**Toxoplasma gondii TGGT1_203310, Dense granule protein GRA7**

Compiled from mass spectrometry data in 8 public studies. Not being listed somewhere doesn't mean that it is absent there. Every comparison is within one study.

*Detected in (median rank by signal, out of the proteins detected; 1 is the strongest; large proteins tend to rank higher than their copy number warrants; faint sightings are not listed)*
cultured cells	rank 7 of 2600 (1 study)
tachyzoites	rank 63 of 4400 (3 studies, 33 to 72)

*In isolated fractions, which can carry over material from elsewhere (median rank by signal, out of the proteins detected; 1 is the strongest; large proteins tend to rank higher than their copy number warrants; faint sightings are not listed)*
tachyzoites, secreted proteins	rank 11 of 610 (1 study)
tachyzoites, ectosomes	rank 9 of 230 (1 study)
tachyzoites, cytoskeleton	rank 21 of 980 (1 study)
tachyzoites, exosomes	rank 17 of 320 (1 study)
tachyzoites, vesicle-depleted supernatant	rank 22 of 510 (1 study)

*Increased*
cultured human cells | Toxoplasma gondii infection vs uninfected | quantified only in infected (n=6)
mitochondria enriched from cultured human cells | Toxoplasma gondii infection vs uninfected | quantified only in infected (n=3)
Toxoplasma gondii GT1 tachyzoites purified from infected human foreskin fibroblast cultures | iron depletion (deferoxamine) vs control | 2.1× (n=3)

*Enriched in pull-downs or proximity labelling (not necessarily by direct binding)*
anti-Ty immunoprecipitations from soluble lysate of Toxoplasma gondii tachyzoites | MyoL-Ty pull-down vs control pull-down | 4.9× (n=3)

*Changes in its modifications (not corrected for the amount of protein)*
S41 phosphorylation (TGGT1_203310): extracellular RH ΔKu80 Toxoplasma gondii tachyzoites harvested from human foreskin fibroblast cultures | RON13 knock-down complemented with wild-type RON13 vs complemented with catalytically dead RON13 | 4.8× higher (n=4)
S41 phosphorylation (TGGT1_203310): extracellular RH ΔKu80 Toxoplasma gondii tachyzoites harvested from human foreskin fibroblast cultures | wild-type RON13 complementation vs RON13 knock-down | 3.5× higher (n=4)